ptlF (Type IV secretion system protein PtlF) in Bordetella pertussis [Q7VSX5]

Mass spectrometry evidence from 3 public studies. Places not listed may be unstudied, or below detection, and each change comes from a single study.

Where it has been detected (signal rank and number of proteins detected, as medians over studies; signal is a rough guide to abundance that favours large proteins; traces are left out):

• cultured cells [no. 490 of 1900 (2 studies, 350 to 620)]

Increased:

• Bordetella pertussis Tohama I cultured in Steiner-Scholte medium; hfq deletion vs wild type, both in iron-replete medium: 3.8-fold (n=4)
• Bordetella pertussis Tohama I cultured in Steiner-Scholte medium; hfq deletion vs wild type, both in iron-depleted medium: 2.1-fold (n=4)

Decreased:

• Bordetella pertussis Tohama I bacterial cells grown in Stainer-Scholte medium; JN1 rplN 5'-UTR mutant vs wild type: 3.1-fold (n=3)
• Bordetella pertussis Tohama I cells grown in Stainer-Scholte medium; 50 mM MgSO4 modulating conditions vs non-modulating conditions, in wild type: 9.2-fold (n=5)